SMC1 Structural maintenance of chromosomes protein in Gallus gallus

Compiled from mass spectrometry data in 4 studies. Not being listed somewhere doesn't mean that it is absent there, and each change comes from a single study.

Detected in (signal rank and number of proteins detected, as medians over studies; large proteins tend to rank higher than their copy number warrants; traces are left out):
* DT40 cells: #460 of 4100 (1 study)
* embryonic fibroblasts: #470 of 2300 (1 study)
* chondrogenic micromass culture: #790 of 5900 (1 study)

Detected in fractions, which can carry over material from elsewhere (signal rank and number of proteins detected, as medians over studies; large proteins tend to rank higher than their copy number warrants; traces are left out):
* DT40 cells, chromatin: #93 of 4200 (1 study)
* cultured cells, chromosome scaffold: #25 of 300 (1 study)

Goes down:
* day 15 vs day 1 of chondrogenic culture — chondrogenic micromass cultures from chicken embryonic limb bud chondroprogenitor cells — 1.8× (n=3)